## TG 18:1_18:4_18:1

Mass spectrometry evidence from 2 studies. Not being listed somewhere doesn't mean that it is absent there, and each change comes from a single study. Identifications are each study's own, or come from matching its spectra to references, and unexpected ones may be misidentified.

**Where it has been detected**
- blood plasma (Homo sapiens)  1 study
- lung (Mus musculus)  1 study
- lung (Mus musculus with Mycobacterium tuberculosis)  1 study

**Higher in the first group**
- blood plasma of adult human donors | diabetic kidney disease vs healthy control | 1.7-fold (n=15)

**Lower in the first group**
- lung of adult female BALB/c mice | 12 weeks after Mycobacterium tuberculosis infection vs uninfected | 2.3-fold (n=5)